== C4B63_24g197 – Flagellar Member 3, Trypanosoma cruzi ==

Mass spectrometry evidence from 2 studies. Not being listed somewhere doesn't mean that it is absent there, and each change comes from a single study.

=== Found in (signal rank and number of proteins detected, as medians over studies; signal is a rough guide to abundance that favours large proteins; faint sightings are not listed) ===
* cultured cells (Trypanosoma cruzi with Rattus norvegicus) [rank 140 of 3100 (1 study)]
* cultured cells [rank 200 of 3200 (1 study)]

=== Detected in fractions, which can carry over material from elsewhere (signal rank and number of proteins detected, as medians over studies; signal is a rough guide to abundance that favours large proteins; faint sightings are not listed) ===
* cultured cells, soluble fraction [rank 86 of 2000 (1 study)]

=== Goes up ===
* Trypanosoma cruzi Sylvio X10 metacyclic trypomastigotes purified from culture vs Trypanosoma cruzi Sylvio X10 epimastigotes from axenic culture | metacyclic trypomastigotes vs epimastigotes | 1.5x (n=4)
* Trypanosoma cruzi Sylvio X10 amastigotes purified from infected H9-C2 cardiomyocyte cultures vs Trypanosoma cruzi Sylvio X10 epimastigotes from axenic culture | amastigotes vs epimastigotes | 1.4x (n=4)